Exosomes versus parental cells: activated mouse CD8+ T-cell blasts (1 to 288 of 2309)

Splenic CD8+ T cells from C57BL/6 mice were activated with anti-CD3/CD28 for six days to produce T-cell blasts. Exosomes were isolated from the culture supernatants of stimulated blasts by differential and ultracentrifugation and compared with whole lysates of the same cells. Exosomes are endosome-derived vesicles that carry surface and sorting proteins from their parent cell.

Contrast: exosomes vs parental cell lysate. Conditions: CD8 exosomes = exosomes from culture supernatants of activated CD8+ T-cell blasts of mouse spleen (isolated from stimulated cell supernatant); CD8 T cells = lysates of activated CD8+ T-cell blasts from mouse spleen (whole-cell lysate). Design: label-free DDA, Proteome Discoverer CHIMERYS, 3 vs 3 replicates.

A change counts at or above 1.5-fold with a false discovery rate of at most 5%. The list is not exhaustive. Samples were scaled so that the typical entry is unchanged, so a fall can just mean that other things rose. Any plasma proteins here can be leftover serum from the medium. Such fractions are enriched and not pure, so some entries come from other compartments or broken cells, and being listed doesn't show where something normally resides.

Of 3457 proteins compared, 1176 were higher and 1133 lower in “CD8 exosomes” than in “CD8 T cells”.

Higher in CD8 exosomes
Gene,Description,Fold,Same direction in,q
Sdcbp,Syntenin-1,410x,3/3,2e-07
Tnfrsf8,Tumor necrosis factor receptor superfamily member 8,210x,3/3,4e-06
Cd37,Leukocyte antigen CD37,180x,3/3,4e-07
Ms4a6b,Membrane-spanning 4-domains subfamily A member 6B,170x,3/3,3e-07
Cd247,T-cell surface glycoprotein CD3 zeta chain,150x,3/3,3e-08
Cd28,T-cell-specific surface glycoprotein CD28,130x,3/3,0.0001
Ltap1,Protein C1orf43 homolog,120x,3/3,3e-07
Ppp1r16b,Protein phosphatase 1 regulatory inhibitor subunit 16B,100x,3/3,8e-06
Icos,Inducible T-cell costimulator,100x,3/3,0.0003
Hic2,Hypermethylated in cancer 2 protein,99x,3/3,5e-08
Plac8,Placenta-specific gene 8 protein,97x,3/3,4e-05
Ptpra,Receptor-type tyrosine-protein phosphatase alpha,96x,3/3,7e-07
Cd6,T-cell differentiation antigen CD6,92x,3/3,1e-06
Acss1,"Acetyl-coenzyme A synthetase 2-like, mitochondrial",91x,3/3,3e-08
Atp11c,Phospholipid-transporting ATPase 11C,91x,3/3,2e-05
Entpd1,Ectonucleoside triphosphate diphosphohydrolase 1,88x,3/3,2e-05
Baiap2,BAR/IMD domain-containing adapter protein 2,84x,3/3,2e-06
Mvb12a,Multivesicular body subunit 12A,83x,3/3,6e-06
Psme4,Proteasome activator complex subunit 4,77x,3/3,3e-07
Cd9,CD9 antigen,76x,3/3,2e-06
Dip2b,Disco-interacting protein 2 homolog B,74x,3/3,1e-06
Kdm5a,Lysine-specific demethylase 5A,68x,3/3,1e-06
Osbpl5,Oxysterol-binding protein-related protein 5,67x,3/3,0.0001
Gnaq,Guanine nucleotide-binding protein G(q) subunit alpha,66x,3/3,5e-06
Tsg101,Tumor susceptibility gene 101 protein,66x,3/3,4e-08
Cd82,CD82 antigen,64x,3/3,3e-07
Ehd3,EH domain-containing protein 3,64x,3/3,2e-07
Itga6,Integrin alpha-6,64x,3/3,4e-05
Trac,T-cell receptor alpha chain constant,64x,3/3,9e-06
Slc6a6,Sodium- and chloride-dependent taurine transporter,63x,3/3,2e-06
Slamf6,SLAM family member 6,62x,3/3,2e-06
Itm2b,Integral membrane protein 2B,61x,3/3,6e-06
P10404,MLV-related proviral Env polyprotein,60x,3/3,7e-07
Helz,Probable helicase with zinc finger domain,59x,3/3,0.0002
Tnfrsf4,Tumor necrosis factor receptor superfamily member 4,57x,3/3,0.003
Rap2b,Ras-related protein Rap-2b,57x,3/3,4e-07
Ehd1,EH domain-containing protein 1,56x,3/3,1e-08
Cd226,CD226 antigen,55x,3/3,6e-06
Ehd4,EH domain-containing protein 4,55x,3/3,2e-08
Kif14,Kinesin-like protein KIF14,55x,3/3,0.0001
Il2ra,Interleukin-2 receptor subunit alpha,55x,3/3,2e-07
Psen1,Presenilin-1,55x,3/3,5e-07
Selplg,P-selectin glycoprotein ligand 1,54x,3/3,3e-07
Slamf1,Signaling lymphocytic activation molecule,54x,3/3,2e-05
Icam1,Intercellular adhesion molecule 1,54x,3/3,1e-08
Golim4,Golgi integral membrane protein 4,53x,3/3,2e-06
Smpdl3b,Acid sphingomyelinase-like phosphodiesterase 3b,53x,3/3,5e-06
Ano6,Anoctamin-6,53x,3/3,5e-07
Slc4a7,Sodium bicarbonate cotransporter 3,53x,3/3,2e-05
Arrdc1,Arrestin domain-containing protein 1,52x,3/3,1e-06
Slc31a1,High affinity copper uptake protein 1,52x,3/3,2e-05
Plscr1,Phospholipid scramblase 1,51x,3/3,1e-07
Slc39a8,Metal cation symporter ZIP8,51x,3/3,5e-06
Atp2b4,Plasma membrane calcium-transporting ATPase 4,51x,3/3,1e-07
Ly6e,Lymphocyte antigen 6E,50x,3/3,2e-06
Igsf8,Immunoglobulin superfamily member 8,50x,3/3,5e-07
Cd53,Leukocyte surface antigen CD53,49x,3/3,4e-07
Tbc1d17,TBC1 domain family member 17,48x,3/3,2e-07
Cldnd1,Claudin domain-containing protein 1,46x,3/3,1e-05
Htra4,Serine protease HTRA4,46x,3/3,4e-07
Q8C708,Transmembrane protein C16orf54 homolog,45x,3/3,2e-07
Ccr7,C-C chemokine receptor type 7,45x,3/3,2e-06
Map4k4,Mitogen-activated protein kinase kinase kinase kinase 4,44x,3/3,2e-06
Srgap2,SLIT-ROBO Rho GTPase-activating protein 2,44x,3/3,2e-06
Ralb,Ras-related protein Ral-B,43x,3/3,8e-06
Mink1,Misshapen-like kinase 1,43x,3/3,3e-05
Itgae,Integrin alpha-E,43x,3/3,4e-06
Capn7,Calpain-7,43x,3/3,6e-08
Stx11,Syntaxin-11,42x,3/3,0.0001
Nt5e,5'-nucleotidase,42x,3/3,1e-07
Dnajc5,DnaJ homolog subfamily C member 5,42x,3/3,2e-06
Slc1a5,Neutral amino acid transporter B(0),41x,3/3,1e-08

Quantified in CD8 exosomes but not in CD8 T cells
Gene name,Name,Replicates detected
Tspan14,Tetraspanin-14,3/3
Slc39a14,Metal cation symporter ZIP14,3/3
Slc39a10,Zinc transporter ZIP10,3/3
Tspan4,Tetraspanin-4,3/3
Fignl1,Fidgetin-like protein 1,3/3
Zdhhc5,Palmitoyltransferase ZDHHC5,3/3
Stxbp1,Syntaxin-binding protein 1,3/3
Fxyd5,FXYD domain-containing ion transport regulator 5,3/3
Slc19a1,Reduced folate transporter,3/3
Ubl3,Ubiquitin-like protein 3,3/3
Adam17,Disintegrin and metalloproteinase domain-containing protein 17,3/3
Relt,Tumor necrosis factor receptor superfamily member 19L,3/3
Cd96,T-cell surface protein tactile,3/3
Cdca2,Cell division cycle-associated protein 2,3/3
Txnip,Thioredoxin-interacting protein,3/3
Aqp9,Aquaporin-9,3/3
Fbln1,Fibulin-1,3/3
C4b,Complement C4-B,3/3
Col1a1,Collagen alpha-1(I) chain,3/3
Tspan13,Tetraspanin-13,3/3
Slc23a2,Solute carrier family 23 member 2,3/3
Slc52a2,"Solute carrier family 52, riboflavin transporter, member 2",3/3
Actr3b,Actin-related protein 3B,3/3
Il18r1,Interleukin-18 receptor 1,3/3
Pias4,E3 SUMO-protein ligase PIAS4,3/3
Lum,Lumican,3/3
Hvcn1,Voltage-gated hydrogen channel 1,3/3
Cxcr3,C-X-C chemokine receptor type 3,3/3
Itga5,Integrin alpha-5,3/3
Pfkfb4,"6-phosphofructo-2-kinase/fructose-2,6-bisphosphatase 4",3/3
Zdhhc18,Palmitoyltransferase ZDHHC18,3/3
Slc7a6,Y+L amino acid transporter 2,3/3
Kctd3,BTB/POZ domain-containing protein KCTD3,3/3
Eva1b,Protein eva-1 homolog B,3/3
Plekhb2,Pleckstrin homology domain-containing family B member 2,3/3
Cpn1,Carboxypeptidase N catalytic chain,3/3
Cd200,OX-2 membrane glycoprotein,3/3
Crlf2,Cytokine receptor-like factor 2,3/3
Spata13,Spermatogenesis-associated protein 13,3/3
Tbxa2r,Thromboxane A2 receptor,3/3
Tubb1,Tubulin beta-1 chain,3/3
Serinc5,Serine incorporator 5,3/3
Cpb2,Carboxypeptidase B2,3/3
F10,Coagulation factor X,3/3
Dapk3,Death-associated protein kinase 3,3/3
Obi1,ORC ubiquitin ligase 1,3/3
Laptm5,Lysosomal-associated transmembrane protein 5,3/3
Gna11,Guanine nucleotide-binding protein subunit alpha-11,3/3
Col6a1,Collagen alpha-1(VI) chain,3/3
Ccr2,C-C chemokine receptor type 2,3/3
Scamp4,Secretory carrier-associated membrane protein 4,3/3
Gpr68,G-protein coupled receptor 68,3/3
Enpp4,Bis(5'-adenosyl)-triphosphatase enpp4,3/3
Stxbp5,Syntaxin-binding protein 5,3/3
Nf2,Merlin,3/3
Mocs1,Molybdenum cofactor biosynthesis protein 1,3/3
Qsox1,Sulfhydryl oxidase 1,3/3
Lyrm4,LYR motif-containing protein 4,3/3
Tspan5,Tetraspanin-5,3/3
Chmp1b2,Charged multivesicular body protein 1B2,3/3
Adam9,Disintegrin and metalloproteinase domain-containing protein 9,3/3
Milr1,Allergin-1,3/3
Slc43a2,Large neutral amino acids transporter small subunit 4,3/3
Tmem154,Transmembrane protein 154,3/3
Slc5a6,Sodium-dependent multivitamin transporter,3/3
Mtmr3,"Phosphatidylinositol-3,5-bisphosphate 3-phosphatase MTMR3",3/3
Abcb11,Bile salt export pump,3/3
Ccdc69,Coiled-coil domain-containing protein 69,3/3
Snx18,Sorting nexin-18,3/3
Igsf3,Immunoglobulin superfamily member 3,3/3
Comp,Cartilage oligomeric matrix protein,3/3
Thbs4,Thrombospondin-4,3/3

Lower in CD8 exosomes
Gene,Description,Fold,Same direction in,q
Smarcb1,SWI/SNF-related matrix-associated actin-dependent regulator of chromatin subfamily B member 1,130x,2/2,2e-06
Atad3a,ATPase family AAA domain-containing protein 3A,68x,2/2,0.004
Idh3a,"Isocitrate dehydrogenase [NAD] subunit alpha, mitochondrial",58x,2/2,1e-05
Dld,"Dihydrolipoyl dehydrogenase, mitochondrial",46x,3/3,1e-06
Sp110,Sp110 nuclear body protein,38x,3/3,0.0002
Lonp1,"Lon protease homolog, mitochondrial",37x,3/3,4e-06
Tmpo,"Lamina-associated polypeptide 2, isoforms alpha/zeta",30x,3/3,4e-05
Atp5f1c,"ATP synthase F(1) complex subunit gamma, mitochondrial",28x,3/3,2e-05
Rbm3,RNA-binding protein 3,24x,2/2,6e-06
Rbm14,RNA-binding protein 14,23x,2/2,2e-05
Hk1,Hexokinase-1,22x,3/3,4e-07
Msh2,DNA mismatch repair protein Msh2,22x,3/3,4e-05
C1qbp,"Complement component 1 Q subcomponent-binding protein, mitochondrial",21x,3/3,4e-05
Tufm,"Elongation factor Tu, mitochondrial",21x,2/2,2e-06
Pdlim1,PDZ and LIM domain protein 1,21x,2/2,0.0003
H1-5,Histone H1.5,21x,3/3,5e-08
Grpel1,"GrpE protein homolog 1, mitochondrial",20x,3/3,5e-06
Stoml2,"Stomatin-like protein 2, mitochondrial",20x,3/3,2e-06
Raver1,Ribonucleoprotein PTB-binding 1,19x,3/3,0.002
Thrap3,Thyroid hormone receptor-associated protein 3,18x,3/3,1e-05
Fam162a,Protein FAM162A,18x,3/3,7e-06
Dlat,"Dihydrolipoyllysine-residue acetyltransferase component of pyruvate dehydrogenase complex, mitochondrial",17x,3/3,3e-05
Fxr1,RNA-binding protein FXR1,17x,2/2,2e-05
Ctcf,Transcriptional repressor CTCF,16x,3/3,0.0006
Prdx3,"Thioredoxin-dependent peroxide reductase, mitochondrial",16x,3/3,8e-05
Gtf2i,General transcription factor II-I,16x,3/3,0.0002
Iars2,"Isoleucine--tRNA ligase, mitochondrial",16x,3/3,0.0005
Ppm1g,Protein phosphatase 1G,16x,3/3,2e-05
Hadhb,"Trifunctional enzyme subunit beta, mitochondrial",16x,3/3,1e-05
Acaa2,"3-ketoacyl-CoA thiolase, mitochondrial",15x,2/2,0.0002
Psip1,PC4 and SFRS1-interacting protein,15x,3/3,0.001
Sdha,"Succinate dehydrogenase [ubiquinone] flavoprotein subunit, mitochondrial",15x,3/3,1e-06
H1-1,Histone H1.1,15x,3/3,0.0007
Aldh18a1,Delta-1-pyrroline-5-carboxylate synthase,15x,3/3,1e-05
Mndal,Myeloid cell nuclear differentiation antigen-like protein,14x,2/2,0.0006
Slc25a11,Mitochondrial 2-oxoglutarate/malate carrier protein,14x,3/3,8e-05
Tpr,Nucleoprotein TPR,14x,3/3,0.001
Scpep1,Retinoid-inducible serine carboxypeptidase,14x,2/2,8e-05
Usp7,Ubiquitin carboxyl-terminal hydrolase 7,14x,3/3,0.0001
Timm50,Mitochondrial import inner membrane translocase subunit TIM50,13x,3/3,0.006
Exosc7,Exosome complex exonuclease RRP42,13x,3/3,1e-05
Txndc5,Thioredoxin domain-containing protein 5,13x,3/3,0.0006
Sfxn1,Sideroflexin-1,13x,3/3,0.0005
Cpsf3,Cleavage and polyadenylation specificity factor subunit 3,13x,3/3,0.0003
Atp5mg,"ATP synthase F(0) complex subunit g, mitochondrial",13x,2/2,5e-05
Klhdc4,Kelch domain-containing protein 4,12x,3/3,0.001
H1-3,Histone H1.3,12x,2/2,1e-05
Hspd1,"60 kDa heat shock protein, mitochondrial",12x,3/3,3e-07
Rnf114,E3 ubiquitin-protein ligase RNF114,12x,3/3,0.007
Emg1,Ribosomal RNA small subunit methyltransferase NEP1,12x,3/3,0.0004
Cpsf1,Cleavage and polyadenylation specificity factor subunit 1,12x,3/3,0.0001
Irf4,Interferon regulatory factor 4,12x,3/3,3e-05
Ogdh,2-oxoglutarate dehydrogenase complex component E1,12x,3/3,6e-05
Rfc3,Replication factor C subunit 3,11x,2/2,0.003
Skic3,Superkiller complex protein 3,11x,2/2,0.0005
Atp5f1b,"ATP synthase F(1) complex catalytic subunit beta, mitochondrial",11x,3/3,5e-08
Cebpz,CCAAT/enhancer-binding protein zeta,11x,3/3,2e-05
Dnmt3a,DNA (cytosine-5)-methyltransferase 3A,11x,2/2,0.003
Zc3h15,Zinc finger CCCH domain-containing protein 15,11x,2/2,5e-05
Xrcc5,X-ray repair cross-complementing protein 5,10x,2/2,0.0001
Adrm1,Proteasomal ubiquitin receptor ADRM1,10x,2/2,0.0004
Hnrnpdl,Heterogeneous nuclear ribonucleoprotein D-like,10x,3/3,0.0003
Hadha,"Trifunctional enzyme subunit alpha, mitochondrial",10x,3/3,4e-06
Mtch2,Mitochondrial carrier homolog 2,10x,2/2,0.0002
Nup54,Nuclear pore complex protein Nup54,10x,2/2,0.0002
Cbx3,Chromobox protein homolog 3,10x,3/3,2e-07
Hmox2,Heme oxygenase 2,10x,2/2,0.0001
Cbx5,Chromobox protein homolog 5,9.9x,2/2,0.003
Numa1,Nuclear mitotic apparatus protein 1,9.9x,3/3,9e-06
Etfb,Electron transfer flavoprotein subunit beta,9.9x,3/3,1e-06
H1-4,Histone H1.4,9.9x,3/3,5e-07
Pdha1,"Pyruvate dehydrogenase E1 component subunit alpha, somatic form, mitochondrial",9.8x,3/3,5e-05

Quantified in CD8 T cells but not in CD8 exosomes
Gene name,Description,Replicates detected
Sun2,SUN domain-containing protein 2,3/3
Mthfd2,"Bifunctional methylenetetrahydrofolate dehydrogenase/cyclohydrolase, mitochondrial",3/3
Ebna1bp2,Probable rRNA-processing protein EBP2,3/3
Suclg1,"Succinate--CoA ligase [ADP/GDP-forming] subunit alpha, mitochondrial",3/3
Mrpl39,Large ribosomal subunit protein mL39,3/3
Dst,Dystonin,3/3
Sarnp,SAP domain-containing ribonucleoprotein,3/3
Bclaf1,Bcl-2-associated transcription factor 1,3/3
Sp100,Nuclear autoantigen Sp-100,3/3
Bak1,Bcl-2 homologous antagonist/killer,3/3
Poldip3,Polymerase delta-interacting protein 3,3/3
Sin3a,Paired amphipathic helix protein Sin3a,3/3
Pck2,"Phosphoenolpyruvate carboxykinase [GTP], mitochondrial",3/3
Cmas,N-acylneuraminate cytidylyltransferase,3/3
Cox6c,Cytochrome c oxidase subunit 6C,3/3
Cyld,Ubiquitin carboxyl-terminal hydrolase CYLD,3/3
Rcl1,RNA 3'-terminal phosphate cyclase-like protein,3/3
Dnajc3,DnaJ homolog subfamily C member 3,3/3
Son,Protein SON,3/3
Magt1,Dolichyl-diphosphooligosaccharide--protein glycosyltransferase subunit MAGT1,3/3
Atad1,Outer mitochondrial transmembrane helix translocase,3/3
Tsfm,"Elongation factor Ts, mitochondrial",3/3
Mkrn2,E3 ubiquitin-protein ligase makorin-2,3/3
Cnpy2,Protein canopy homolog 2,3/3
Echs1,"Enoyl-CoA hydratase, mitochondrial",3/3
Mphosph10,U3 small nucleolar ribonucleoprotein protein MPP10,3/3
Atp5me,"ATP synthase F(0) complex subunit e, mitochondrial",3/3
Nop16,Nucleolar protein 16,3/3
Mrpl37,Large ribosomal subunit protein mL37,3/3
Ppp1r8,Nuclear inhibitor of protein phosphatase 1,3/3
Utp11,Probable U3 small nucleolar RNA-associated protein 11,3/3
Kbtbd2,Kelch repeat and BTB domain-containing protein 2,3/3
Nup58,Nucleoporin p58/p45,3/3
Rbm42,RNA-binding protein 42,3/3
Tomm70,Mitochondrial import receptor subunit TOM70,3/3
Atp5f1d,"ATP synthase F(1) complex subunit delta, mitochondrial",3/3
Lsm7,U6 snRNA-associated Sm-like protein LSm7,3/3
Acsf2,"Medium-chain acyl-CoA ligase ACSF2, mitochondrial",3/3
Lmf1,Lipase maturation factor 1,3/3
Rbm22,Pre-mRNA-splicing factor RBM22,3/3
Sdhc,"Succinate dehydrogenase cytochrome b560 subunit, mitochondrial",3/3
Gtf2b,Transcription initiation factor IIB,3/3
Polr2g,DNA-directed RNA polymerase II subunit RPB7,3/3
Tcof1,Treacle protein,3/3
Cbx1,Chromobox protein homolog 1,3/3
Sh2d2a,SH2 domain-containing protein 2A,3/3
Exosc1,Exosome complex component CSL4,3/3
Gtf2f1,General transcription factor IIF subunit 1,3/3
Urod,Uroporphyrinogen decarboxylase,3/3
Ik,Protein Red,3/3
Dad1,Dolichyl-diphosphooligosaccharide--protein glycosyltransferase subunit DAD1,3/3
Ndufb10,NADH dehydrogenase [ubiquinone] 1 beta subcomplex subunit 10,3/3
Ilkap,Integrin-linked kinase-associated serine/threonine phosphatase 2C,3/3
Scp2,Sterol carrier protein 2,3/3
Tomm22,Mitochondrial import receptor subunit TOM22 homolog,3/3
Snrpf,Small nuclear ribonucleoprotein F,3/3
Gm2a,Ganglioside GM2 activator,3/3
Mrpl1,Large ribosomal subunit protein uL1m,3/3
Mrpl21,Large ribosomal subunit protein bL21m,3/3
Dynll1,"Dynein light chain 1, cytoplasmic",3/3
Rbm10,RNA-binding protein 10,3/3
Rrbp1,Ribosome-binding protein 1,3/3
Mtpap,"Poly(A) RNA polymerase, mitochondrial",3/3
Toe1,Target of EGR1 protein 1,3/3
Morf4l1,Mortality factor 4-like protein 1,3/3
Wbp11,WW domain-binding protein 11,3/3
Ebp,"3-beta-hydroxysteroid-Delta(8),Delta(7)-isomerase",3/3
Psap,Prosaposin,3/3
Anln,Anillin,3/3
Luc7l,Putative RNA-binding protein Luc7-like 1,3/3
Nup35,Nucleoporin NUP35,3/3
Chaf1b,Chromatin assembly factor 1 subunit B,3/3

Exosome hallmarks such as syntenin-1, TSG101, MVB12A, CD9, CD82 and several tetraspanins rank high on the vesicle side, alongside T-cell surface receptors including CD3 zeta, CD28, ICOS, CD6, CD30 (Tnfrsf8) and CD39 (Entpd1). Mitochondrial matrix and inner-membrane proteins and nuclear factors are depleted, as expected for vesicles that do not include these organelles.